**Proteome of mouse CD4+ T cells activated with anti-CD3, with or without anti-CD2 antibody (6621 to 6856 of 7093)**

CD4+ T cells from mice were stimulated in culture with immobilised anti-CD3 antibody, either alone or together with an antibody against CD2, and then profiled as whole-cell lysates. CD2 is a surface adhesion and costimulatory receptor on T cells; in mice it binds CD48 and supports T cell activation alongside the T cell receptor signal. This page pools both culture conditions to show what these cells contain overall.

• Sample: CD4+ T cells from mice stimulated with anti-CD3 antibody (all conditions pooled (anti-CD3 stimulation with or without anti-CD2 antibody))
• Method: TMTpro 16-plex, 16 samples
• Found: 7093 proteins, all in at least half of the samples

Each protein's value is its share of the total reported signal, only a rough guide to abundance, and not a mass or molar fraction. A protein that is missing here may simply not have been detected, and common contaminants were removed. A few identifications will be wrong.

gene	protein id	protein name	abundance (ppm)
Ppp1r37	Q8BKR5	Protein phosphatase 1 regulatory subunit 37	4.2
Pls1	Q3V0K9	Plastin-1	4.2
Med28	Q920D3	Mediator of RNA polymerase II transcription subunit 28	4.2
Tnfrsf1b	P25119	Tumor necrosis factor receptor superfamily member 1B	4.2
Pik3ap1	Q9EQ32	Phosphoinositide 3-kinase adapter protein 1	4.2
Map3k11	Q80XI6	Mitogen-activated protein kinase kinase kinase 11	4.2
Cenpq	Q9CPQ5	Centromere protein Q	4.2
Nrcam	Q810U4	Neuronal cell adhesion molecule	4.2
Tgif2	Q8C0Y1	Homeobox protein TGIF2	4.1
Slc30a5	Q8R4H9	Proton-coupled zinc antiporter SLC30A5	4.1
Txk	P42682	Tyrosine-protein kinase TXK	4.1
Mlxip	Q2VPU4	MLX-interacting protein	4.1
Haspin	Q9Z0R0	Serine/threonine-protein kinase haspin	4.1
Gna11	P21278	Guanine nucleotide-binding protein subunit alpha-11	4.1
Pals1	Q9JLB2	Protein PALS1	4.1
Akt3	Q9WUA6	RAC-gamma serine/threonine-protein kinase	4.1
Eurl	Q9D7G4	Protein EURL homolog	4.1
Ngrn	Q99KS2	Neugrin	4.1
Zfp644	E9Q624	Zinc finger protein 644	4.1
Erdr1	J3QP13		4.1
Ipp	P28575	Actin-binding protein IPP	4.1
Eif2ak3	Q9Z2B5	Eukaryotic translation initiation factor 2-alpha kinase 3	4
Tmem115	Q9WUH1	Transmembrane protein 115	4
Nek1	P51954	Serine/threonine-protein kinase Nek1	4
Tbc1d24	Q3UUG6	TBC1 domain family member 24	4
Slx4ip	Q9D7Y9	Protein SLX4IP	4
Oxnad1	Q8VE38	Oxidoreductase NAD-binding domain-containing protein 1	4
Pacs2	Q3V3Q7	Phosphofurin acidic cluster sorting protein 2	4
Rrn3	B2RS91	RNA polymerase I-specific transcription initiation factor RRN3	4
Bcl9l	Q67FY2	B-cell CLL/lymphoma 9-like protein	4
Clec1b	Q9JL99	C-type lectin domain family 1 member B	4
Usp42	B2RQC2	Ubiquitin carboxyl-terminal hydrolase 42	4
Mad2l1bp	Q9DCX1	MAD2L1-binding protein	4
Nqo2	Q9JI75	Ribosyldihydronicotinamide dehydrogenase [quinone]	4
Spryd3	E9Q9B3	SPRY domain containing 3	4
Irak1	Q62406	Interleukin-1 receptor-associated kinase 1	4
Pstk	Q8BP74	L-seryl-tRNA(Sec) kinase	4
Brpf3	B2KF05	Bromodomain and PHD finger-containing protein 3	3.9
Dlg3	P70175	Disks large homolog 3	3.9
Igf2bp3	Q9CPN8	Insulin-like growth factor 2 mRNA-binding protein 3	3.9
Lpgat1	Q91YX5	Acyl-CoA:lysophosphatidylglycerol acyltransferase 1	3.9
Maf1	Q9D0U6	Repressor of RNA polymerase III transcription MAF1 homolog	3.9
Mef2c	Q8CFN5	Myocyte-specific enhancer factor 2C	3.9
Ubxn8	Q9QZ49	UBX domain-containing protein 8	3.9
Luzp1	Q8R4U7	Leucine zipper protein 1	3.9
Samd4b	Q80XS6	Protein Smaug homolog 2	3.9
Fpgs	P48760	Folylpolyglutamate synthase, mitochondrial	3.9
Lztr1	Q9CQ33	Leucine-zipper-like transcriptional regulator 1	3.9
Clcn5	Q9WVD4	H(+)/Cl(-) exchange transporter 5	3.9
Vma12	Q5SYH2	Vacuolar ATPase assembly protein VMA12	3.9
Rab28	Q99KL7	Ras-related protein Rab-28	3.9
Klhl7	Q8BUL5	Kelch-like protein 7	3.8
Klhl25	Q8R2P1	Kelch-like protein 25	3.8
Ddhd1	Q80YA3	Phospholipase DDHD1	3.8
Q91WD4	Q91WD4	UPF0415 protein C7orf25 homolog	3.8
Ercc6	F8VPZ5	DNA excision repair protein ERCC-6	3.8
Lrrcc1	Q69ZB0	Leucine-rich repeat and coiled-coil domain-containing protein 1	3.8
Orai2	Q8BH10	Protein orai-2	3.8
Mtf1	Q07243	Metal regulatory transcription factor 1	3.8
Zfp169	E9Q3R6	Zinc finger protein 169	3.8
Prag1	Q571I4	Inactive tyrosine-protein kinase PRAG1	3.8
Dock9	Q8BIK4	Dedicator of cytokinesis protein 9	3.8
Gpbp1	Q6NXH3	Vasculin	3.8
Pnpla6	Q3TRM4	Patatin-like phospholipase domain-containing protein 6	3.7
Rnf168	Q80XJ2	E3 ubiquitin-protein ligase RNF168	3.7
Pard6b	Q9JK83	Partitioning defective 6 homolog beta	3.7
Phc1	Q64028	Polyhomeotic-like protein 1	3.7
Cramp1	Q6PG95	Protein cramped-like	3.7
Shpk	Q9D5J6	Sedoheptulokinase	3.7
Klrb1b	Q99JB4	Killer cell lectin-like receptor subfamily B member 1B allele B	3.7
Itga5	P11688	Integrin alpha-5	3.7
Sos2	Q02384	Son of sevenless homolog 2	3.6
Dgkd	E9PUQ8	Diacylglycerol kinase delta	3.6
Pik3r5	Q5SW28	Phosphoinositide 3-kinase regulatory subunit 5	3.6
Utp14b	Q6EJB6	U3 small nucleolar RNA-associated protein 14 homolog B	3.6
Sh2b1	Q91ZM2	SH2B adapter protein 1	3.6
Treml1	Q8K558	Trem-like transcript 1 protein	3.6
Znf746	Q3U133	Zinc finger protein 746	3.6
Dhrs11	Q3U0B3	Dehydrogenase/reductase SDR family member 11	3.6
Zfyve27	Q3TXX3	Protrudin	3.6
Tnfrsf4	P47741	Tumor necrosis factor receptor superfamily member 4	3.6
Brca1	P48754	Breast cancer type 1 susceptibility protein homolog	3.6
Abl1	P00520	Tyrosine-protein kinase ABL1	3.6
Rad51ap1	Q8C551	RAD51-associated protein 1	3.6
Evpl	Q9D952	Envoplakin	3.5
Plekha7	Q3UIL6	Pleckstrin homology domain-containing family A member 7	3.5
Zhx3	Q8C0Q2	Zinc fingers and homeoboxes protein 3	3.5
Tmem256	Q5F285	Transmembrane protein 256	3.5
Ccdc15	Q8C9M2	Coiled-coil domain-containing protein 15	3.5
Pip4p2	Q9CZX7	Type 2 phosphatidylinositol 4,5-bisphosphate 4-phosphatase	3.5
Rpain	Q9CWY9	RPA-interacting protein	3.5
Map2	P20357	Microtubule-associated protein 2	3.5
Bpgm	P15327	Bisphosphoglycerate mutase	3.5
Dpy19l3	Q71B07	Protein C-mannosyl-transferase DPY19L3	3.5
Ap5b1	Q3TAP4	AP-5 complex subunit beta-1	3.5
Aspm	Q8CJ27	Abnormal spindle-like microcephaly-associated protein homolog	3.4
Poll	Q9QXE2	DNA polymerase lambda	3.4
Pacc1	Q9D771	Proton-activated chloride channel	3.4
5031439G07Rik	B1APX2	RIKEN cDNA 5031439G07 gene	3.4
Tm7sf2	Q71KT5	Delta(14)-sterol reductase TM7SF2	3.4
Naprt	Q8CC86	Nicotinate phosphoribosyltransferase	3.4
Fbxl15	Q91W61	F-box/LRR-repeat protein 15	3.4
Rnf187	Q8BFX1	E3 ubiquitin-protein ligase RNF187	3.4
Mcph1	Q7TT79	Microcephalin	3.4
Mtmr4	Q91XS1	Phosphatidylinositol-3,5-bisphosphate 3-phosphatase MTMR4	3.4
Agtpbp1	Q641K1	Cytosolic carboxypeptidase 1	3.4
Ttc19	Q8CC21	Tetratricopeptide repeat protein 19, mitochondrial	3.4
Pcbp3	P57722	Poly(rC)-binding protein 3	3.4
Snx16	Q8C080	Sorting nexin-16	3.4
Ndor1	A2AI05	NADPH-dependent diflavin oxidoreductase 1	3.4
Herc6	F2Z461	E3 ISG15--protein ligase Herc6	3.4
Traf4	Q61382	TNF receptor-associated factor 4	3.4
Mto1	Q923Z3	5-taurinomethyluridine-[tRNA] synthase subunit MTO1, mitochondrial	3.4
Arl13b	Q640N2	ADP-ribosylation factor-like protein 13B	3.3
Phldb3	E9QAF4	Pleckstrin homology like domain, family B, member 3	3.3
Mon1b	Q8BMQ8	Vacuolar fusion protein MON1 homolog B	3.3
Fam221a	Q8C790	Protein FAM221A	3.3
Ptp4a3	Q9D658	Protein tyrosine phosphatase type IVA 3	3.3
Pla2g4a	P47713	Cytosolic phospholipase A2	3.3
Lilrb4a	Q64281	Leukocyte immunoglobulin-like receptor subfamily B member 4A	3.3
Mtrf1l	Q8BJU9	Peptide chain release factor 1-like, mitochondrial	3.3
Rab30	Q923S9	Ras-related protein Rab-30	3.3
Accs	A2AIG8	1-aminocyclopropane-1-carboxylate synthase-like protein 1	3.3
Zscan21	Q07231	Zinc finger and SCAN domain-containing protein 21	3.3
Gdpd1	Q9CRY7	Lysophospholipase D GDPD1	3.3
Tars3	Q8BLY2	Threonine--tRNA ligase 2, cytoplasmic	3.3
Slx4	Q6P1D7	Structure-specific endonuclease subunit SLX4	3.3
Pfkfb2	P70265	6-phosphofructo-2-kinase/fructose-2,6-bisphosphatase 2	3.2
Fbh1	Q8K2I9	F-box DNA helicase 1	3.2
Gnptg	Q6S5C2	N-acetylglucosamine-1-phosphotransferase subunit gamma	3.2
Rcc1l	Q9CYF5	RCC1-like G exchanging factor-like protein	3.2
Homer3	Q99JP6	Homer protein homolog 3	3.2
Pex16	Q91XC9	Peroxisomal membrane protein PEX16	3.2
Depdc5	P61460	GATOR1 complex protein DEPDC5	3.2
Padi4	Q9Z183	Protein-arginine deiminase type-4	3.2
Nkpd1	Q0VF94	NTPase KAP family P-loop domain-containing protein 1	3.2
Col12a1	Q60847	Collagen alpha-1(XII) chain	3.2
Zbtb9	Q8CDC7	Zinc finger and BTB domain-containing protein 9	3.2
Ranbp6	Q8BIV3	Ran-binding protein 6	3.2
Fanca	Q9JL70	Fanconi anemia group A protein homolog	3.2
Aldh1a1	P24549	Aldehyde dehydrogenase 1A1	3.2
Fbxo5	Q7TSG3	F-box only protein 5	3.2
Atg101	Q9D8Z6	Autophagy-related protein 101	3.1
Rmi1	Q9D4G9	RecQ-mediated genome instability protein 1	3.1
Ift20	Q61025	Intraflagellar transport protein 20 homolog	3.1
Pigo	Q9JJI6	GPI ethanolamine phosphate transferase 3, catalytic subunit	3.1
Slf2	Q6P9P0	SMC5-SMC6 complex localization factor protein 2	3.1
Dcaf10	A2AKB9	DDB1- and CUL4-associated factor 10	3.1
Znf507	Q6ZPY5	Zinc finger protein 507	3.1
Nsl1	Q8K305	Kinetochore-associated protein NSL1 homolog	3.1
5730455P16Rik	Q9CYI0	Protein Njmu-R1	3.1
Uqcc5	Q8C1Q6	Ubiquinol-cytochrome c reductase complex assembly factor 5	3.1
Fam117a	Q7TNF9	Protein FAM117A	3.1
Mbtps1	Q9WTZ2	Membrane-bound transcription factor site-1 protease	3.1
Rps6kc1	Q8BLK9	Ribosomal protein S6 kinase delta-1	3.1
Znf428	Q8C1M2	Zinc finger protein 428	3.1
Bcar3	Q9QZK2	Breast cancer anti-estrogen resistance protein 3 homolog	3.1
Fam185a	Q7TPD2	Protein FAM185A	3.1
Thnsl1	Q8BH55	Threonine synthase-like 1	3.1
E2f8	Q58FA4	Transcription factor E2F8	3.1
Plxnb2	B2RXS4	Plexin-B2	3.1
Sbno2	Q7TNB8	Protein strawberry notch homolog 2	3.1
Golga1	Q9CW79	Golgin subfamily A member 1	3.1
Snapc2	Q91XA5	snRNA-activating protein complex subunit 2	3
Zfp26	P10076	Zinc finger protein 26	3
Klra3/Klra8/Klra5	Q64329	Killer cell lectin-like receptor 3	3
Ppp1r16b	Q8VHQ3	Protein phosphatase 1 regulatory inhibitor subunit 16B	3
Mettl27	Q8BY07	Methyltransferase like 27	3
Rwdd2b	Q99M03	RWD domain-containing protein 2B	3
Pagr1a	Q99L02	PAXIP1-associated glutamate-rich protein 1A	3
Irs2	P81122	Insulin receptor substrate 2	3
Cemip2	Q5FWI3	Cell surface hyaluronidase	3
Il10rb	Q61190	Interleukin-10 receptor subunit beta	3
Sirt3	Q8R104	NAD-dependent protein deacetylase sirtuin-3	3
Aen	Q9CZI9	Apoptosis-enhancing nuclease	2.9
Pnpla7	A2AJ88	Patatin-like phospholipase domain-containing protein 7	2.9
Zcchc4	Q8BKW4	rRNA N(6)-adenosine-methyltransferase ZCCHC4	2.9
Zfat	Q7TS63	Zinc finger protein ZFAT	2.9
Mib2	Q8R516	E3 ubiquitin-protein ligase MIB2	2.9
Tnrc6c	Q3UHC0	Trinucleotide repeat-containing gene 6C protein	2.9
Trak1	Q6PD31	Trafficking kinesin-binding protein 1	2.9
Gan	Q8CA72	Gigaxonin	2.9
Traip	Q8VIG6	E3 ubiquitin-protein ligase TRAIP	2.9
Slc29a3	Q99P65	Equilibrative nucleoside transporter 3	2.9
Taf13	P61216	Transcription initiation factor TFIID subunit 13	2.9
Afdn	Q9QZQ1	Afadin	2.9
Mttp	O08601	Microsomal triglyceride transfer protein large subunit	2.9
Kdm4b	Q91VY5	Lysine-specific demethylase 4B	2.9
Habp4	Q9JKS5	Intracellular hyaluronan-binding protein 4	2.8
Homer1	Q9Z2Y3	Homer protein homolog 1	2.8
Fat1	F2Z4A3	FAT atypical cadherin 1	2.8
Ckap2l	Q7TS74	Cytoskeleton-associated protein 2-like	2.8
Atg13	Q91YI1	Autophagy-related protein 13	2.8
Stard3	Q61542	StAR-related lipid transfer protein 3	2.8
Amd1/Amd2	P0DMN7	S-adenosylmethionine decarboxylase proenzyme 1	2.8
Yaf2	Q99LW6	YY1-associated factor 2	2.8
Q8K2W9	Q8K2W9	Uncharacterized protein C14orf93 homolog	2.7
Abca7	Q91V24	ATP-binding cassette sub-family A member 7	2.7
Rad52	P43352	DNA repair protein RAD52 homolog	2.7
Csnk1e	Q9JMK2	Casein kinase I isoform epsilon	2.7
Gpbp1l1	Q6NZP2	Vasculin-like protein 1	2.7
Herc3	A6H6S0	Hect domain and RLD 3	2.7
Gprasp3	Q6PB60	G protein-coupled receptor associated sorting protein 3	2.7
Arv1	Q9D0U9	Protein ARV1	2.7
Eif2ak4	Q9QZ05	eIF-2-alpha kinase GCN2	2.7
N4bp3	Q8C7U1	NEDD4-binding protein 3	2.7
Scrn3	Q3TMH2	Secernin-3	2.7
Prmt9	Q3U3W5	Protein arginine N-methyltransferase 9	2.7
Znf335	A2A5K6	Zinc finger protein 335	2.7
Bub1	O08901	Mitotic checkpoint serine/threonine-protein kinase BUB1	2.7
Fads1	Q920L1	Acyl-CoA (8-3)-desaturase	2.7
Cep164	Q5DU05	Centrosomal protein of 164 kDa	2.7
Cldnd1	Q9CQX5	Claudin domain-containing protein 1	2.7
Gucy1a1	Q9ERL9	Guanylate cyclase soluble subunit alpha-1	2.7
Epcam	Q99JW5	Epithelial cell adhesion molecule	2.6
Rnf34	Q99KR6	E3 ubiquitin-protein ligase RNF34	2.6
Cenpt	Q3TJM4	Centromere protein T	2.6
Bcl2l14	Q9CPT0	Apoptosis facilitator Bcl-2-like protein 14	2.6
Kmt5a	Q2YDW7	N-lysine methyltransferase KMT5A	2.6
Tmem62	Q8BXJ9	Transmembrane protein 62	2.6
Arid5b	Q8BM75	AT-rich interactive domain-containing protein 5B	2.6
Abcd4	O89016	Lysosomal cobalamin transporter ABCD4	2.6
Sdhd	Q9CXV1	Succinate dehydrogenase [ubiquinone] cytochrome b small subunit, mitochondrial	2.6
Timp2	P25785	Metalloproteinase inhibitor 2	2.6
Zfp456	B2RUK9	Zinc finger protein 58	2.6
Slc26a11	Q80ZD3	Sodium-independent sulfate anion transporter	2.6
Upf3a	Q3ULJ3	UPF3 regulator of nonsense transcripts homolog A (Yeast)	2.6
Angptl2	Q9R045	Angiopoietin-related protein 2	2.6
Dgcr2	P98154	Integral membrane protein DGCR2/IDD	2.6
Gnaz	O70443	Guanine nucleotide-binding protein G(z) subunit alpha	2.6
Tmem39b	Q810L4	Transmembrane protein 39B	2.5
Dcaf6	Q9DC22	DDB1- and CUL4-associated factor 6	2.5
Smg5	Q6ZPY2	Nonsense-mediated mRNA decay factor SMG5	2.5
Itprid2	Q922B9	Protein ITPRID2	2.5
Mier3	Q3UHF3	Mesoderm induction early response protein 3	2.5
Zbtb16	Q3UQ17	Zinc finger and BTB domain containing 16	2.5